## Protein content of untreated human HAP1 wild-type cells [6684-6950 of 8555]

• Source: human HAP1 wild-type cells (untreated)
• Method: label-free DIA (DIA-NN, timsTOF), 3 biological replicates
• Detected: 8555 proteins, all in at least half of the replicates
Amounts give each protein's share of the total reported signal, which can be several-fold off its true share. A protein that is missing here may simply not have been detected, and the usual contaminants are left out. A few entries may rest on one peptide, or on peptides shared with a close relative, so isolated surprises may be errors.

• TSPY2/TSPY3/TSPY4/…, Testis-specific Y-encoded protein 2 [A6NKD2] — 17 ppm, found in 2 of 3
• CYLD, Ubiquitin carboxyl-terminal hydrolase CYLD [Q9NQC7] — 17 ppm
• DBF4, Protein DBF4 homolog A [Q9UBU7] — 17 ppm
• FDX2, Ferredoxin-2, mitochondrial [Q6P4F2] — 17 ppm
• RFWD3, E3 ubiquitin-protein ligase RFWD3 [Q6PCD5] — 17 ppm
• PEX10, Peroxisome biogenesis factor 10 [O60683] — 17 ppm
• SERGEF, Secretion-regulating guanine nucleotide exchange factor [Q9UGK8] — 17 ppm
• SMARCAL1, SWI/SNF-related matrix-associated actin-dependent regulator of chromatin subfamily A-like protein 1 [Q9NZC9] — 17 ppm
• AMER1, APC membrane recruitment protein 1 [Q5JTC6] — 17 ppm
• FOXRED2, FAD-dependent oxidoreductase domain-containing protein 2 [Q8IWF2] — 17 ppm
• USP20, Ubiquitin carboxyl-terminal hydrolase 20 [Q9Y2K6] — 17 ppm
• GORAB, RAB6-interacting golgin [Q5T7V8] — 17 ppm
• BET1L, BET1-like protein [Q9NYM9] — 17 ppm
• FER, Tyrosine-protein kinase Fer [P16591] — 17 ppm
• AGO3, Protein argonaute-3 [Q9H9G7] — 17 ppm
• ARNT, Aryl hydrocarbon receptor nuclear translocator [P27540] — 17 ppm
• CEP170B, Centrosomal protein of 170 kDa protein B [Q9Y4F5] — 17 ppm
• RALGAPA2, Ral GTPase-activating protein subunit alpha-2 [Q2PPJ7] — 17 ppm
• FBLIM1, Filamin-binding LIM protein 1 [Q8WUP2] — 17 ppm
• PACC1, Proton-activated chloride channel [Q9H813] — 17 ppm
• RSAD1, Radical S-adenosyl methionine domain-containing protein 1, mitochondrial [Q9HA92] — 17 ppm
• ACSF3, Malonate--CoA ligase ACSF3, mitochondrial [Q4G176] — 17 ppm
• ALS2, Alsin [Q96Q42] — 17 ppm
• RBM45, RNA-binding protein 45 [Q8IUH3] — 17 ppm
• FANCF, Fanconi anemia group F protein [Q9NPI8] — 17 ppm
• MFHAS1, Malignant fibrous histiocytoma-amplified sequence 1 [Q9Y4C4] — 17 ppm
• CD58, Lymphocyte function-associated antigen 3 [P19256] — 17 ppm
• CDC42EP2, Cdc42 effector protein 2 [O14613] — 17 ppm
• ARHGAP4, Rho GTPase-activating protein 4 [P98171] — 17 ppm, found in 2 of 3
• SIPA1L3, Signal-induced proliferation-associated 1-like protein 3 [O60292] — 17 ppm
• MYO1D, Unconventional myosin-Id [O94832] — 17 ppm
• PIK3CB, Phosphatidylinositol 4,5-bisphosphate 3-kinase catalytic subunit beta isoform [P42338] — 17 ppm
• LMBRD2, G-protein coupled receptor-associated protein LMBRD2 [Q68DH5] — 17 ppm
• POLR2K, DNA-directed RNA polymerases I, II, and III subunit RPABC4 [P53803] — 17 ppm
• SLC38A7, Sodium-coupled neutral amino acid transporter 7 [Q9NVC3] — 17 ppm
• CFAP36, Cilia- and flagella-associated protein 36 [Q96G28] — 17 ppm
• BLTP1, Bridge-like lipid transfer protein family member 1 [Q2LD37] — 17 ppm
• JADE2, E3 ubiquitin-protein ligase Jade-2 [Q9NQC1] — 17 ppm
• METTL2A, tRNA N(3)-cytidine methyltransferase METTL2A [Q96IZ6] — 17 ppm
• SVIL, Supervillin [O95425] — 17 ppm
• NRDE2, Nuclear exosome regulator NRDE2 [Q9H7Z3] — 16 ppm
• MEIS2, Homeobox protein Meis2 [O14770] — 16 ppm
• ZC2HC1A, Zinc finger C2HC domain-containing protein 1A [Q96GY0] — 16 ppm
• CRLF1, Cytokine receptor-like factor 1 [O75462] — 16 ppm
• IFT140, Intraflagellar transport protein 140 homolog [Q96RY7] — 16 ppm
• ARAP3, Arf-GAP with Rho-GAP domain, ANK repeat and PH domain-containing protein 3 [Q8WWN8] — 16 ppm
• BNIP3, BCL2/adenovirus E1B 19 kDa protein-interacting protein 3 [Q12983] — 16 ppm
• MPP7, MAGUK p55 subfamily member 7 [Q5T2T1] — 16 ppm
• MEGF8, Multiple epidermal growth factor-like domains protein 8 [Q7Z7M0] — 16 ppm
• AFTPH, Aftiphilin [Q6ULP2] — 16 ppm
• CPXM1, Probable carboxypeptidase X1 [Q96SM3] — 16 ppm
• XPA, DNA repair protein complementing XP-A cells [P23025] — 16 ppm
• TTC8, Tetratricopeptide repeat protein 8 [Q8TAM2] — 16 ppm
• KAT2A, Histone acetyltransferase KAT2A [Q92830] — 16 ppm
• SPOP, Speckle-type POZ protein [O43791] — 16 ppm
• PHF20L1, PHD finger protein 20-like protein 1 [A8MW92] — 16 ppm
• STK35, Serine/threonine-protein kinase 35 [Q8TDR2] — 16 ppm
• GLRX, Glutaredoxin-1 [P35754] — 16 ppm
• FBXO2, F-box only protein 2 [Q9UK22] — 16 ppm
• VPS37A, Vacuolar protein sorting-associated protein 37A [Q8NEZ2] — 16 ppm
• LTBP3, Latent-transforming growth factor beta-binding protein 3 [Q9NS15] — 16 ppm
• MAP3K1, Mitogen-activated protein kinase kinase kinase 1 [Q13233] — 16 ppm
• ITGB1BP1, Integrin beta-1-binding protein 1 [O14713] — 16 ppm
• GCHFR, GTP cyclohydrolase 1 feedback regulatory protein [P30047] — 16 ppm
• EAPP, E2F-associated phosphoprotein [Q56P03] — 16 ppm
• SLC25A32, Solute carrier family 25 member 32 [Q9H2D1] — 16 ppm
• CDC42EP3, Cdc42 effector protein 3 [Q9UKI2] — 16 ppm
• LIMK2, LIM domain kinase 2 [P53671] — 16 ppm
• CEP128, Centrosomal protein of 128 kDa [Q6ZU80] — 16 ppm
• NME6, Nucleoside diphosphate kinase 6 [O75414] — 16 ppm
• ZNFX1, NFX1-type zinc finger-containing protein 1 [Q9P2E3] — 16 ppm
• WDR25, WD repeat-containing protein 25 [Q64LD2] — 16 ppm
• TTC7A, Tetratricopeptide repeat protein 7A [Q9ULT0] — 16 ppm
• CENPP, Centromere protein P [Q6IPU0] — 16 ppm
• CDK2AP1, Cyclin-dependent kinase 2-associated protein 1 [O14519] — 16 ppm
• TRMT13, tRNA:m(4)X modification enzyme TRM13 homolog [Q9NUP7] — 16 ppm
• PPP1R35, Protein phosphatase 1 regulatory subunit 35 [Q8TAP8] — 16 ppm
• PBX3, Pre-B-cell leukemia transcription factor 3 [P40426] — 16 ppm
• PBLD, Phenazine biosynthesis-like domain-containing protein [P30039] — 16 ppm
• TESC, Calcineurin B homologous protein 3 [Q96BS2] — 16 ppm
• ASB8, Ankyrin repeat and SOCS box protein 8 [Q9H765] — 16 ppm
• SLC7A6, Y+L amino acid transporter 2 [Q92536] — 16 ppm
• RGPD5, RANBP2-like and GRIP domain-containing protein 5/6 [Q99666] — 16 ppm
• SPPL2B, Signal peptide peptidase-like 2B [Q8TCT7] — 16 ppm
• POMT1, Protein O-mannosyl-transferase 1 [Q9Y6A1] — 16 ppm
• CCDC71L, Coiled-coil domain-containing protein 71L [Q8N9Z2] — 16 ppm, found in 2 of 3
• HDHD3, Haloacid dehalogenase-like hydrolase domain-containing protein 3 [Q9BSH5] — 16 ppm
• CASKIN2, Caskin-2 [Q8WXE0] — 16 ppm
• SLC31A1, High affinity copper uptake protein 1 [O15431] — 16 ppm
• ABL2, Tyrosine-protein kinase ABL2 [P42684] — 16 ppm
• THUMPD2, U6 snRNA (guanine-N(2))-methyltransferase THUMPD2 [Q9BTF0] — 16 ppm
• SARAF, Store-operated calcium entry-associated regulatory factor [Q96BY9] — 16 ppm
• KPTN, KICSTOR complex protein kaptin [Q9Y664] — 16 ppm
• FBXO45, F-box/SPRY domain-containing protein 1 [P0C2W1] — 16 ppm
• TEDC1, Tubulin epsilon and delta complex protein 1 [Q86SX3] — 16 ppm
• PTRH1, Peptidyl-tRNA hydrolase [Q86Y79] — 16 ppm
• ZSWIM5, Zinc finger SWIM domain-containing protein 5 [Q9P217] — 16 ppm, found in 2 of 3
• NDUFA3, NADH dehydrogenase [ubiquinone] 1 alpha subcomplex subunit 3 [O95167] — 16 ppm
• FMC1, Protein FMC1 homolog [Q96HJ9] — 16 ppm
• CASP8AP2, CASP8-associated protein 2 [Q9UKL3] — 16 ppm
• MAP2K5, Dual specificity mitogen-activated protein kinase kinase 5 [Q13163] — 16 ppm
• RASSF2, Ras association domain-containing protein 2 [P50749] — 16 ppm
• NECTIN3, Nectin-3 [Q9NQS3] — 16 ppm
• ATP1B2, Sodium/potassium-transporting ATPase subunit beta-2 [P14415] — 16 ppm, found in 2 of 3
• ZNF595, Zinc finger protein 595 [Q8IYB9] — 16 ppm
• METTL18, Histidine protein methyltransferase 1 homolog [O95568] — 16 ppm
• WDR62, WD repeat-containing protein 62 [O43379] — 16 ppm
• SERPINF1, Pigment epithelium-derived factor [P36955] — 16 ppm
• GNPTG, N-acetylglucosamine-1-phosphotransferase subunit gamma [Q9UJJ9] — 16 ppm
• ZFP1, Zinc finger protein 1 homolog [Q6P2D0] — 16 ppm
• TENT4A, Terminal nucleotidyltransferase 4A [Q5XG87] — 16 ppm
• ZCCHC4, rRNA N(6)-adenosine-methyltransferase ZCCHC4 [Q9H5U6] — 16 ppm
• TNIP1, TNFAIP3-interacting protein 1 [Q15025] — 16 ppm
• SLITRK2, SLIT and NTRK-like protein 2 [Q9H156] — 16 ppm
• CACNB2, Voltage-dependent L-type calcium channel subunit beta-2 [Q08289] — 16 ppm
• ZFX, Zinc finger X-chromosomal protein [P17010] — 16 ppm
• RASA2, Ras GTPase-activating protein 2 [Q15283] — 16 ppm
• TMEM51, Transmembrane protein 51 [Q9NW97] — 16 ppm
• TBX5, T-box transcription factor TBX5 [Q99593] — 16 ppm
• DNMT3B, DNA (cytosine-5)-methyltransferase 3B [Q9UBC3] — 16 ppm
• BRD9, Bromodomain-containing protein 9 [Q9H8M2] — 16 ppm
• TRIM71, E3 ubiquitin-protein ligase TRIM71 [Q2Q1W2] — 16 ppm
• GTF2H1, General transcription factor IIH subunit 1 [P32780] — 16 ppm
• FAM110A, Protein FAM110A [Q9BQ89] — 16 ppm, found in 2 of 3
• SLC35F2, Solute carrier family 35 member F2 [Q8IXU6] — 16 ppm
• SLIT2, Slit homolog 2 protein [O94813] — 16 ppm
• TEX2, Testis-expressed protein 2 [Q8IWB9] — 16 ppm
• MED11, Mediator of RNA polymerase II transcription subunit 11 [Q9P086] — 16 ppm
• NIPA1, Magnesium transporter NIPA1 [Q7RTP0] — 16 ppm
• TFPT, TCF3 fusion partner [P0C1Z6] — 16 ppm
• PET100, Protein PET100 homolog, mitochondrial [P0DJ07] — 16 ppm
• ARFGEF3, Brefeldin A-inhibited guanine nucleotide-exchange protein 3 [Q5TH69] — 16 ppm
• LRRC14, Leucine-rich repeat-containing protein 14 [Q15048] — 16 ppm
• CDC37L1, Hsp90 co-chaperone Cdc37-like 1 [Q7L3B6] — 16 ppm
• FOXA1, Hepatocyte nuclear factor 3-alpha [P55317] — 16 ppm
• APPBP2, Amyloid protein-binding protein 2 [Q92624] — 16 ppm
• ZNF8, Zinc finger protein 8 [P17098] — 16 ppm
• MCRIP2, MAPK regulated corepressor interacting protein 2 [Q9BUT9] — 16 ppm
• CNTLN, Centlein [Q9NXG0] — 16 ppm
• NUS1, Dehydrodolichyl diphosphate synthase complex subunit NUS1 [Q96E22] — 16 ppm
• FOXJ2, Forkhead box protein J2 [Q9P0K8] — 16 ppm
• TMPPE, Transmembrane protein with metallophosphoesterase domain [Q6ZT21] — 16 ppm
• IGFBPL1, Insulin-like growth factor-binding protein-like 1 [Q8WX77] — 16 ppm
• RIMOC1, RAB7A-interacting MON1-CCZ1 complex subunit 1 [A6NDU8] — 16 ppm
• STK11, Serine/threonine-protein kinase STK11 [Q15831] — 16 ppm
• PPP2R3C, Serine/threonine-protein phosphatase 2A regulatory subunit B'' subunit gamma [Q969Q6] — 16 ppm
• LRRC8B, Volume-regulated anion channel subunit LRRC8B [Q6P9F7] — 16 ppm
• RASSF3, Ras association domain-containing protein 3 [Q86WH2] — 16 ppm
• PTS, 6-pyruvoyl tetrahydrobiopterin synthase [Q03393] — 16 ppm
• FAN1, Fanconi-associated nuclease 1 [Q9Y2M0] — 16 ppm
• PICK1, PRKCA-binding protein [Q9NRD5] — 16 ppm
• NCOA7, Nuclear receptor coactivator 7 [Q8NI08] — 16 ppm
• NAA38, N-alpha-acetyltransferase 38, NatC auxiliary subunit [Q9BRA0] — 16 ppm
• HUS1, Checkpoint protein HUS1 [O60921] — 16 ppm
• NAA16, N-alpha-acetyltransferase 16, NatA auxiliary subunit [Q6N069] — 16 ppm
• RAD54L, DNA repair and recombination protein RAD54-like [Q92698] — 16 ppm
• CMTM4, CKLF-like MARVEL transmembrane domain-containing protein 4 [Q8IZR5] — 16 ppm
• PLEKHH3, Pleckstrin homology domain-containing family H member 3 [Q7Z736] — 16 ppm
• TAB2, TGF-beta-activated kinase 1 and MAP3K7-binding protein 2 [Q9NYJ8] — 16 ppm
• GPR180, Integral membrane protein GPR180 [Q86V85] — 16 ppm
• FHOD3, FH1/FH2 domain-containing protein 3 [Q2V2M9] — 16 ppm
• GIGYF1, GRB10-interacting GYF protein 1 [O75420] — 16 ppm
• CSNK1G2, Casein kinase I isoform gamma-2 [P78368] — 16 ppm
• MICAL2, [F-actin]-monooxygenase MICAL2 [O94851] — 16 ppm
• GLCCI1, Glucocorticoid-induced transcript 1 protein [Q86VQ1] — 16 ppm
• SLC20A2, Sodium-dependent phosphate transporter 2 [Q08357] — 16 ppm
• LMTK2, Serine/threonine-protein kinase LMTK2 [Q8IWU2] — 16 ppm
• TTC9, Tetratricopeptide repeat protein 9A [Q92623] — 16 ppm
• DYNC2I1, Cytoplasmic dynein 2 intermediate chain 1 [Q8WVS4] — 16 ppm
• SNX7, Sorting nexin-7 [Q9UNH6] — 16 ppm
• KMT2B, Histone-lysine N-methyltransferase 2B [Q9UMN6] — 16 ppm
• MGAT4B, Alpha-1,3-mannosyl-glycoprotein 4-beta-N-acetylglucosaminyltransferase B [Q9UQ53] — 16 ppm
• IRX5, Iroquois-class homeodomain protein IRX-5 [P78411] — 16 ppm
• CDS2, Phosphatidate cytidylyltransferase 2 [O95674] — 16 ppm
• ITGA3, Integrin alpha-3 [P26006] — 16 ppm
• ASTE1, Single-strand DNA endonuclease ASTE1 [Q2TB18] — 16 ppm
• DYNLL2, Dynein light chain 2, cytoplasmic [Q96FJ2] — 16 ppm
• GUCY1B1, Guanylate cyclase soluble subunit beta-1 [Q02153] — 16 ppm
• FAM118A, Protein FAM118A [Q9NWS6] — 16 ppm
• TBC1D7, TBC1 domain family member 7 [Q9P0N9] — 16 ppm
• SFMBT1, Scm-like with four MBT domains protein 1 [Q9UHJ3] — 15 ppm
• NAXD, ATP-dependent (S)-NAD(P)H-hydrate dehydratase [Q8IW45] — 15 ppm
• GGT7, Glutathione hydrolase 7 [Q9UJ14] — 15 ppm
• MAPKAP1, Target of rapamycin complex 2 subunit MAPKAP1 [Q9BPZ7] — 15 ppm
• ZMIZ1, Zinc finger MIZ domain-containing protein 1 [Q9ULJ6] — 15 ppm
• NUDT6, Nucleoside diphosphate-linked moiety X motif 6 [P53370] — 15 ppm
• BRF1, Transcription factor IIIB 90 kDa subunit [Q92994] — 15 ppm
• DCHS1, Protocadherin-16 [Q96JQ0] — 15 ppm
• DNLZ, DNL-type zinc finger protein [Q5SXM8] — 15 ppm
• SLITRK5, SLIT and NTRK-like protein 5 [O94991] — 15 ppm
• ANKRD26, Ankyrin repeat domain-containing protein 26 [Q9UPS8] — 15 ppm
• CCND1, G1/S-specific cyclin-D1 [P24385] — 15 ppm
• ALAD, Delta-aminolevulinic acid dehydratase [P13716] — 15 ppm
• MRPL32, Large ribosomal subunit protein bL32m [Q9BYC8] — 15 ppm
• ZNF511, Zinc finger protein 511 [Q8NB15] — 15 ppm
• MFSD1, Lysosomal dipeptide transporter MFSD1 [Q9H3U5] — 15 ppm
• MMAA, Methylmalonic aciduria type A protein, mitochondrial [Q8IVH4] — 15 ppm
• MTSS2, Protein MTSS 2 [Q765P7] — 15 ppm
• FBXO28, F-box only protein 28 [Q9NVF7] — 15 ppm
• PCBP3, Poly(rC)-binding protein 3 [P57721] — 15 ppm
• ZBTB2, Zinc finger and BTB domain-containing protein 2 [Q8N680] — 15 ppm
• KCTD20, BTB/POZ domain-containing protein KCTD20 [Q7Z5Y7] — 15 ppm
• BSDC1, BSD domain-containing protein 1 [Q9NW68] — 15 ppm
• DAAM1, Disheveled-associated activator of morphogenesis 1 [Q9Y4D1] — 15 ppm
• WDTC1, WD and tetratricopeptide repeats protein 1 [Q8N5D0] — 15 ppm
• MDM4, Protein Mdm4 [O15151] — 15 ppm
• RBCK1, RanBP-type and C3HC4-type zinc finger-containing protein 1 [Q9BYM8] — 15 ppm
• MLLT11, Protein AF1q [Q13015] — 15 ppm
• HELZ2, 3'-5' exoribonuclease HELZ2 [Q9BYK8] — 15 ppm
• ZDHHC3, Palmitoyltransferase ZDHHC3 [Q9NYG2] — 15 ppm
• HABP4, Intracellular hyaluronan-binding protein 4 [Q5JVS0] — 15 ppm
• ALKBH7, Alpha-ketoglutarate-dependent dioxygenase alkB homolog 7, mitochondrial [Q9BT30] — 15 ppm
• FHIP2B, FHF complex subunit HOOK-interacting protein 2B [Q86V87] — 15 ppm
• NAV3, Neuron navigator 3 [Q8IVL0] — 15 ppm
• NFKBIL1, NF-kappa-B inhibitor-like protein 1 [Q9UBC1] — 15 ppm
• SBF2, Myotubularin-related protein 13 [Q86WG5] — 15 ppm
• TPD52L1, Tumor protein D53 [Q16890] — 15 ppm
• TRAF6, TNF receptor-associated factor 6 [Q9Y4K3] — 15 ppm
• PPP1R9A, Neurabin-1 [Q9ULJ8] — 15 ppm
• MEX3B, RNA-binding protein MEX3B [Q6ZN04] — 15 ppm
• RC3H1, Roquin-1 [Q5TC82] — 15 ppm
• ANAPC15, Anaphase-promoting complex subunit 15 [P60006] — 15 ppm
• ZDHHC18, Palmitoyltransferase ZDHHC18 [Q9NUE0] — 15 ppm
• MAPK6, Mitogen-activated protein kinase 6 [Q16659] — 15 ppm
• FBXO46, F-box only protein 46 [Q6PJ61] — 15 ppm
• KXD1, KxDL motif-containing protein 1 [Q9BQD3] — 15 ppm
• NUDT2, Bis(5'-nucleosyl)-tetraphosphatase [asymmetrical] [P50583] — 15 ppm
• NBEAL2, Neurobeachin-like protein 2 [Q6ZNJ1] — 15 ppm
• JAM2, Junctional adhesion molecule B [P57087] — 15 ppm
• EXPH5, Exophilin-5 [Q8NEV8] — 15 ppm
• SAV1, Protein salvador homolog 1 [Q9H4B6] — 15 ppm
• LRP4, Low-density lipoprotein receptor-related protein 4 [O75096] — 15 ppm
• PAFAH2, Platelet-activating factor acetylhydrolase 2, cytoplasmic [Q99487] — 15 ppm
• HDAC4, Histone deacetylase 4 [P56524] — 15 ppm
• TMEM179B, Transmembrane protein 179B [Q7Z7N9] — 15 ppm
• PUS10, tRNA pseudouridine synthase Pus10 [Q3MIT2] — 15 ppm
• CDK16, Cyclin-dependent kinase 16 [Q00536] — 15 ppm
• MED13L, Mediator of RNA polymerase II transcription subunit 13-like [Q71F56] — 15 ppm
• ZRANB3, DNA annealing helicase and endonuclease ZRANB3 [Q5FWF4] — 15 ppm
• PDE3B, cGMP-inhibited 3',5'-cyclic phosphodiesterase 3B [Q13370] — 15 ppm
• KANSL1, KAT8 regulatory NSL complex subunit 1 [Q7Z3B3] — 15 ppm
• EPC1, Enhancer of polycomb homolog 1 [Q9H2F5] — 15 ppm
• NCEH1, Neutral cholesterol ester hydrolase 1 [Q6PIU2] — 15 ppm
• PPP3R1, Calcineurin subunit B type 1 [P63098] — 15 ppm
• RBMS2, RNA-binding motif, single-stranded-interacting protein 2 [Q15434] — 15 ppm
• EVL, Ena/VASP-like protein [Q9UI08] — 15 ppm
• FIG4, Polyphosphoinositide phosphatase [Q92562] — 15 ppm
• HECA, Headcase protein homolog [Q9UBI9] — 15 ppm
• FAM178B, Protein FAM178B [Q8IXR5] — 15 ppm, found in 2 of 3
• ECHDC3, Enoyl-CoA hydratase domain-containing protein 3, mitochondrial [Q96DC8] — 15 ppm, found in 2 of 3
• MTFR2, Mitochondrial fission regulator 2 [Q6P444] — 15 ppm
• UCK1, Uridine-cytidine kinase 1 [Q9HA47] — 15 ppm
• ST6GAL1, Beta-galactoside alpha-2,6-sialyltransferase 1 [P15907] — 15 ppm
• MARCHF7, E3 ubiquitin-protein ligase MARCHF7 [Q9H992] — 15 ppm
• NCOA4, Nuclear receptor coactivator 4 [Q13772] — 15 ppm
• SLC18B1, MFS-type transporter SLC18B1 [Q6NT16] — 15 ppm
• TBCCD1, TBCC domain-containing protein 1 [Q9NVR7] — 15 ppm
• KCTD10, BTB/POZ domain-containing adapter for CUL3-mediated RhoA degradation protein 3 [Q9H3F6] — 15 ppm
• MKS1, Tectonic-like complex member MKS1 [Q9NXB0] — 15 ppm
• IFRD1, Interferon-related developmental regulator 1 [O00458] — 15 ppm
• MRNIP, MRN complex-interacting protein [Q6NTE8] — 15 ppm
• RBAK, RB-associated KRAB zinc finger protein [Q9NYW8] — 15 ppm
• PRR12, Proline-rich protein 12 [Q9ULL5] — 15 ppm
• WIPF1, WAS/WASL-interacting protein family member 1 [O43516] — 15 ppm
• EPC2, Enhancer of polycomb homolog 2 [Q52LR7] — 15 ppm
• RAB3IP, Rab-3A-interacting protein [Q96QF0] — 15 ppm
• NGRN, Neugrin [Q9NPE2] — 15 ppm